# Muscle LIM protein Mlp84B (Mlp84B), Drosophila melanogaster

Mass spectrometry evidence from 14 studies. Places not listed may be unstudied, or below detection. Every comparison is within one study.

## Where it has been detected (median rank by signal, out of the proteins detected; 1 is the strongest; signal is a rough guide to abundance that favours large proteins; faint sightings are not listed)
• female reproductive tract | #120 of 1700 (1 study)
• larva | #240 of 5100 (2 studies, 65 to 420)
• head | #250 of 4600 (4 studies, 180 to 550)
• prepupa | #390 of 6900 (1 study)
• whole body | #440 of 3100 (3 studies, 69 to 480)
• flight muscle | #480 of 2200 (1 study)
• midgut | #540 of 1900 (2 studies, 380 to 700)
• testis | #970 of 5700 (1 study)
• male accessory gland | #590 of 1500 (1 study)

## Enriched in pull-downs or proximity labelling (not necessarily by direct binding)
• meta-loop anchor L34_A39 DNA vs control DNA pull-down, in DNA pull-downs of in vitro assembled chromatin from Drosophila melanogaster embryo extract incubated with adult head nuclear extract: 2.4-fold (n=3)